Title: PLEOSDRAFT_1080037 (PLC-like phosphodiesterase), Pleurotus ostreatus

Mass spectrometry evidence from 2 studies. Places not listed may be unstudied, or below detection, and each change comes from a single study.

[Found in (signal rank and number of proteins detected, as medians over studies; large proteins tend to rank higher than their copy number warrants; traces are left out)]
- cultured cells: rank 1600 of 3500 (2 studies, 1200 to 2000)

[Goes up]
- Pleurotus ostreatus mycelium grown in submerged culture; xylose only vs glucose only as carbon source: 1.5-fold (n=2)
- Pleurotus ostreatus mycelium grown in submerged culture; 70% glucose/30% xylose vs glucose only as carbon source: 1.8-fold (n=2)
- Pleurotus ostreatus mycelium grown in submerged culture; 30% glucose/70% xylose vs glucose only as carbon source: 1.6-fold (n=2)